# Salmo salar Heme-binding protein 2 (HEBP2) [B5X719]

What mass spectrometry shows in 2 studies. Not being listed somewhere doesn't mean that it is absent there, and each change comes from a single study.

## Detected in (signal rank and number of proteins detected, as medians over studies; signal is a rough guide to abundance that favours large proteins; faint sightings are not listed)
- telencephalon: #200 of 9700 (1 study)
- optic tectum: #510 of 9400 (1 study)
- medulla oblongata: #500 of 9100 (1 study)
- cerebellum: #610 of 9300 (1 study)
- skin mucus: #590 of 860 (1 study)
- pituitary gland: #2200 of 9400 (1 study)